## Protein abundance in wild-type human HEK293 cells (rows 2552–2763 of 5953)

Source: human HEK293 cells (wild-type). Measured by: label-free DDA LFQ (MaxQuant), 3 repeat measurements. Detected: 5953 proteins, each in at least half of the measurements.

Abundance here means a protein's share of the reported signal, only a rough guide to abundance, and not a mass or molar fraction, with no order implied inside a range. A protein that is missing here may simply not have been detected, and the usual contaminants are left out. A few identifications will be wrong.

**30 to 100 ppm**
- ABHD12, Lysophosphatidylserine lipase ABHD12
- ACACA, Acetyl-CoA carboxylase 1
- AKT1S1, Proline-rich AKT1 substrate 1
- ALDH1A2, Retinal dehydrogenase 2
- ANKFY1, Rabankyrin-5
- ARF5, ADP-ribosylation factor 5
- ARHGEF18, Rho guanine nucleotide exchange factor 18
- ARID2, AT-rich interactive domain-containing protein 2
- ARIH1, E3 ubiquitin-protein ligase ARIH1
- ARL8B, ADP-ribosylation factor-like protein 8B
- ATPAF1, ATP synthase mitochondrial F1 complex assembly factor 1
- BET1, BET1 homolog
- BNIP1, Vesicle transport protein SEC20
- BOLA3, BolA-like protein 3
- BPTF, Nucleosome-remodeling factor subunit BPTF
- C19orf53, Leydig cell tumor 10 kDa protein homolog
- CBLL1, E3 ubiquitin-protein ligase Hakai
- CCDC134, Coiled-coil domain-containing protein 134
- CCDC43, Coiled-coil domain-containing protein 43
- CCNK, Cyclin-K
- CD46, Membrane cofactor protein
- CDK12, Cyclin-dependent kinase 12
- CEBPG, CCAAT/enhancer-binding protein gamma
- CEP170, Centrosomal protein of 170 kDa
- CFAP298, Cilia- and flagella-associated protein 298
- CHAF1A, Chromatin assembly factor 1 subunit A
- CHD1L, Chromodomain-helicase-DNA-binding protein 1-like
- CHMP1A, Charged multivesicular body protein 1a
- CHMP6, Charged multivesicular body protein 6
- CMC1, COX assembly mitochondrial protein homolog
- CMC2, COX assembly mitochondrial protein 2 homolog
- CMSS1, Protein CMSS1
- COMMD3, COMM domain-containing protein 3
- COPS6, COP9 signalosome complex subunit 6
- COPS7B, COP9 signalosome complex subunit 7b
- CORO1B, Coronin-1B
- COX15, Heme A synthase COX15
- COX7A2L, Cytochrome c oxidase subunit 7A2-like, mitochondrial
- CPSF7, Cleavage and polyadenylation specificity factor subunit 7
- CRNKL1, Crooked neck-like protein 1
- CSNK1E, Casein kinase I isoform epsilon
- CTSA, Lysosomal protective protein
- CUL1, Cullin-1
- CWF19L1, CWF19-like protein 1
- DAG1, Dystroglycan 1
- DCAKD, Dephospho-CoA kinase domain-containing protein
- DCTN3, Dynactin subunit 3
- DDI2, Protein DDI1 homolog 2
- DDX41, Probable ATP-dependent RNA helicase DDX41
- DLG1, Disks large homolog 1
- DNAJC19, Mitochondrial import inner membrane translocase subunit TIM14
- DOCK7, Dedicator of cytokinesis protein 7
- DTNA, Dystrobrevin alpha
- EIF2B1, Translation initiation factor eIF2B subunit alpha
- EIF2B3, Translation initiation factor eIF2B subunit gamma
- EIF4G3, Eukaryotic translation initiation factor 4 gamma 3
- ELOVL1, Very long chain fatty acid elongase 1
- EMC3, ER membrane protein complex subunit 3
- EPHA7, Ephrin type-A receptor 7
- EPS15L1, Epidermal growth factor receptor substrate 15-like 1
- EXOSC5, Exosome complex component RRP46
- FERMT2, Fermitin family homolog 2
- FIBP, Acidic fibroblast growth factor intracellular-binding protein
- FMC1, Protein FMC1 homolog
- FRMPD4, FERM and PDZ domain-containing protein 4
- GALNT2, Polypeptide N-acetylgalactosaminyltransferase 2
- GAPVD1, GTPase-activating protein and VPS9 domain-containing protein 1
- GCDH, Glutaryl-CoA dehydrogenase, mitochondrial
- GLB1, Beta-galactosidase
- GLYR1, Cytokine-like nuclear factor N-PAC
- GNA13, Guanine nucleotide-binding protein subunit alpha-13
- GNL3L, Guanine nucleotide-binding protein-like 3-like protein
- GOLPH3, Golgi phosphoprotein 3
- GPN1, GPN-loop GTPase 1
- GTF2F1, General transcription factor IIF subunit 1
- GTPBP10, GTP-binding protein 10
- HDHD2, Haloacid dehalogenase-like hydrolase domain-containing protein 2
- HIKESHI, Protein Hikeshi
- HNRNPLL, Heterogeneous nuclear ribonucleoprotein L-like
- HOXC4, Homeobox protein Hox-C4
- HSPA14, Heat shock 70 kDa protein 14
- INF2, Inverted formin-2
- IPO11, Importin-11
- ISCU, Iron-sulfur cluster assembly enzyme ISCU
- KIAA2013, Uncharacterized protein KIAA2013
- KIDINS220, Kinase D-interacting substrate of 220 kDa
- KIFBP, KIF-binding protein
- LARP4, La-related protein 4
- LNPK, Endoplasmic reticulum junction formation protein lunapark
- LRRFIP2, Leucine-rich repeat flightless-interacting protein 2
- MCU, Calcium uniporter protein, mitochondrial
- MIA2, Melanoma inhibitory activity protein 2
- MIS12, Protein MIS12 homolog
- MRI1, Methylthioribose-1-phosphate isomerase
- MRPL34, Large ribosomal subunit protein bL34m
- MRPL52, Large ribosomal subunit protein mL52
- MRPS21, Small ribosomal subunit protein bS21m
- MRPS5, Small ribosomal subunit protein uS5m
- MSMO1, Methylsterol monooxygenase 1
- MTCH1, Mitochondrial carrier homolog 1
- NAE1, NEDD8-activating enzyme E1 regulatory subunit
- NCR3LG1, Natural cytotoxicity triggering receptor 3 ligand 1
- NDUFAF7, Protein arginine methyltransferase NDUFAF7, mitochondrial
- NIF3L1, NIF3-like protein 1
- NLN, Neurolysin, mitochondrial
- NRAS, GTPase NRas
- NT5DC1, 5'-nucleotidase domain-containing protein 1
- NUBP2, Cytosolic Fe-S cluster assembly factor NUBP2
- NUDT1, Oxidized purine nucleoside triphosphate hydrolase
- NUP160, Nuclear pore complex protein Nup160
- NXF1, Nuclear RNA export factor 1
- NXN, Nucleoredoxin
- OFD1, Centriole and centriolar satellite protein OFD1
- PAWR, PRKC apoptosis WT1 regulator protein
- PCK2, Phosphoenolpyruvate carboxykinase [GTP], mitochondrial
- PCM1, Pericentriolar material 1 protein
- PDK2, [Pyruvate dehydrogenase (acetyl-transferring)] kinase isozyme 2, mitochondrial
- PICALM, Phosphatidylinositol-binding clathrin assembly protein
- PITHD1, PITH domain-containing protein 1
- PKN2, Serine/threonine-protein kinase N2
- PLS1, Plastin-1
- PNPLA6, Patatin-like phospholipase domain-containing protein 6
- POGLUT3, Protein O-glucosyltransferase 3
- POGZ, Pogo transposable element with ZNF domain
- POLR2F, DNA-directed RNA polymerases I, II, and III subunit RPABC2
- PPM1F, Protein phosphatase 1F
- PPME1, Protein phosphatase methylesterase 1
- PPP1R9B, Neurabin-2
- PRKAA1, 5'-AMP-activated protein kinase catalytic subunit alpha-1
- PRRC1, Protein PRRC1
- PTP4A1, Protein tyrosine phosphatase type IVA 1
- PTPA, Serine/threonine-protein phosphatase 2A activator
- PTPRF, Receptor-type tyrosine-protein phosphatase F
- PYGB, Glycogen phosphorylase, brain form
- RB1CC1, RB1-inducible coiled-coil protein 1
- RCOR1, REST corepressor 1
- RELA, Transcription factor p65
- RETREG3, Reticulophagy regulator 3
- REXO2, Oligoribonuclease, mitochondrial
- RING1, E3 ubiquitin-protein ligase RING1
- RIOX1, Ribosomal oxygenase 1
- RPE, Ribulose-phosphate 3-epimerase
- RPF1, Ribosome production factor 1
- RPL26L1, Ribosomal protein uL24-like
- RRAS, Ras-related protein R-Ras
- SAMHD1, Deoxynucleoside triphosphate triphosphohydrolase SAMHD1
- SAP30BP, SAP30-binding protein
- SAR1B, Small COPII coat GTPase SAR1B
- SCOC, Short coiled-coil protein
- SDC2, Syndecan-2
- SDHD, Succinate dehydrogenase [ubiquinone] cytochrome b small subunit, mitochondrial
- SENP7, Sentrin-specific protease 7
- SGPL1, Sphingosine-1-phosphate lyase 1
- SH3BGRL3, SH3 domain-binding glutamic acid-rich-like protein 3
- SIN3A, Paired amphipathic helix protein Sin3a
- SLC20A1, Sodium-dependent phosphate transporter 1
- SLC25A25, Mitochondrial adenyl nucleotide antiporter SLC25A25
- SLC38A1, Sodium-coupled neutral amino acid symporter 1
- SLIT1, Slit homolog 1 protein
- SMAD2, Mothers against decapentaplegic homolog 2
- SNAP29, Synaptosomal-associated protein 29
- SPOUT1, 28S rRNA (uridine-N(3))-methyltransferase
- SPRYD4, SPRY domain-containing protein 4
- SPTBN2, Spectrin beta chain, non-erythrocytic 2
- SQSTM1, Sequestosome-1
- SSU72, RNA polymerase II subunit A C-terminal domain phosphatase SSU72
- STAMBP, STAM-binding protein
- STAT1, Signal transducer and activator of transcription 1-alpha/beta
- STIM1, Stromal interaction molecule 1
- STK39, STE20/SPS1-related proline-alanine-rich protein kinase
- STX5, Syntaxin-5
- STX8, Syntaxin-8
- STXBP3, Syntaxin-binding protein 3
- SULT1A1/SULT1A2, Sulfotransferase 1A1
- TAMM41, Phosphatidate cytidylyltransferase, mitochondrial
- TIMM21, Mitochondrial import inner membrane translocase subunit Tim21
- TIMMDC1, Complex I assembly factor TIMMDC1, mitochondrial
- TM9SF4, Transmembrane 9 superfamily member 4
- TMEM126A, Transmembrane protein 126A
- TMEM258, Dolichyl-diphosphooligosaccharide--protein glycosyltransferase subunit TMEM258
- TMEM41B, Transmembrane protein 41B
- TPBG, Trophoblast glycoprotein
- TSPYL2, Testis-specific Y-encoded-like protein 2
- TTC19, Tetratricopeptide repeat protein 19, mitochondrial
- TWF2, Twinfilin-2
- TWSG1, Twisted gastrulation protein homolog 1
- UBA6, Ubiquitin-like modifier-activating enzyme 6
- UBE2E3, Ubiquitin-conjugating enzyme E2 E3
- UBE2G1, Ubiquitin-conjugating enzyme E2 G1
- UBFD1, Ubiquitin domain-containing protein UBFD1
- UBLCP1, Ubiquitin-like domain-containing CTD phosphatase 1
- UBXN7, UBX domain-containing protein 7
- UQCC3, Ubiquinol-cytochrome-c reductase complex assembly factor 3
- UQCC6, Ubiquinol-cytochrome c reductase complex assembly factor 6
- URB1, Nucleolar pre-ribosomal-associated protein 1
- USP10, Ubiquitin carboxyl-terminal hydrolase 10
- USP47, Ubiquitin carboxyl-terminal hydrolase 47
- UTP23, rRNA-processing protein UTP23 homolog
- VPS28, Vacuolar protein sorting-associated protein 28 homolog
- VTI1B, Vesicle transport through interaction with t-SNAREs homolog 1B
- WDR33, pre-mRNA 3' end processing protein WDR33
- WDR74, WD repeat-containing protein 74
- WDR82, WD repeat-containing protein 82
- WTAP, Pre-mRNA-splicing regulator WTAP
- YEATS4, YEATS domain-containing protein 4
- YKT6, Synaptobrevin homolog YKT6
- YTHDC1, YTH domain-containing protein 1
- ZCCHC8, Zinc finger CCHC domain-containing protein 8
- ZNF711, Zinc finger protein 711
- ZNG1A/ZNG1B/ZNG1E/…, Zinc-regulated GTPase metalloprotein activator 1A
- ZW10, Centromere/kinetochore protein zw10 homolog
- ZYX, Zyxin